== Daphnia magna APZ42_016101 (3-hydroxyacyl-CoA dehydrogenase type-2) [A0A0P5Q759] ==

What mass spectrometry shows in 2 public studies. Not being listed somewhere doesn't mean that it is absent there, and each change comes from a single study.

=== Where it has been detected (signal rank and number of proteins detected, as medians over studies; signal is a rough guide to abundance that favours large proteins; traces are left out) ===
gut	#540 of 5000 (1 study)
whole body	#1400 of 4400 (1 study)
whole organism	#1600 of 2300 (1 study)